cct6a (Chaperonin-containing TCP1, subunit 6A (zeta 1)), Danio rerio [Q7ZYX4]

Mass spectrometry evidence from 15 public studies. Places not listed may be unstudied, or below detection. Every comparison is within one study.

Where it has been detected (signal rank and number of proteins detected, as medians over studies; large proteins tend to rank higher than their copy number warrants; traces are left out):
- PAC2 cells; #320 of 6400 (1 study)
- sperm; #320 of 4700 (1 study)
- atrium; #380 of 5300 (1 study)
- larval trunk; #400 of 5700 (1 study)
- embryo; #210 of 1500 (3 studies, 200 to 420)
- ventricle; #430 of 5000 (1 study)
- larva; #240 of 1300 (1 study)
- liver; #530 of 5200 (1 study)
- testis; #240 of 1100 (1 study)
- endothelial cells; #350 of 2000 (1 study)
- eye; #560 of 2700 (1 study)
- gastrointestinal tract; #600 of 1700 (1 study)
- heart; #650 of 1200 (1 study)

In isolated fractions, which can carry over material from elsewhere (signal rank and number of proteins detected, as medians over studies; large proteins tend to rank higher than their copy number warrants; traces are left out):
- lens, cortex; #420 of 1600 (1 study)
- lens, nucleus; #420 of 1500 (1 study)